# D(1A) dopamine receptor (Drd1), Mus musculus [Q61616]

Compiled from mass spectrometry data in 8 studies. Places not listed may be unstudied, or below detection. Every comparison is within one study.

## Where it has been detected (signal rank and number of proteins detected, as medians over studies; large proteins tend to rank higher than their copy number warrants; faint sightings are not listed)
• striatum: #3100 of 7800 (3 studies, 2200 to 4600)
• nucleus accumbens: #3200 of 5400 (1 study)
• retina: #4900 of 7700 (1 study)
• brain: #5700 of 8600 (2 studies, 4200 to 7200)

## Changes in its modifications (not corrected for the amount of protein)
• S445 phosphorylation (Q61616): cortex of 4-6 week-old mice; TrkC D240A;D242A knock-in vs wild type: 1.4x lower (n=4)